ganabb – Neutral alpha-glucosidase AB in Danio rerio

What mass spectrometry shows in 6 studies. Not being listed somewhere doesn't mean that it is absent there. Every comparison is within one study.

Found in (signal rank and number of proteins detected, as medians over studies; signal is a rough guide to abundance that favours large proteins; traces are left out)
* liver | no. 600 of 5200 (1 study)
* sperm | no. 690 of 4700 (1 study)
* PAC2 cells | no. 1100 of 6400 (1 study)
* larval trunk | no. 1500 of 6800 (1 study)
* endothelial cells | no. 980 of 2000 (1 study)

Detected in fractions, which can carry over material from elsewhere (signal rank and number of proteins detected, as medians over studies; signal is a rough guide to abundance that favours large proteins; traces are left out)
* retina photoreceptors, outer segments | no. 270 of 1000 (1 study)